Saccharomyces cerevisiae DER1 – Degradation in the endoplasmic reticulum protein 1

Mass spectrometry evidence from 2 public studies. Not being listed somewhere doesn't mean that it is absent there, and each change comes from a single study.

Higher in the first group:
tunicamycin (4 h) vs untreated [wild-type Saccharomyces cerevisiae cells grown in SCD medium]: quantified only in WT tunicamycin 4 h (n=4)
tunicamycin (4 h) vs untreated, in rpn4 deletion cells [wild-type Saccharomyces cerevisiae cells grown in SCD medium]: 3-fold (n=4)
2 ug/ml tunicamycin (3 h) vs untreated [whole-cell homogenate of Saccharomyces cerevisiae (strain SSY122) cells grown in SCD medium]: quantified only in tunicamycin (n=3)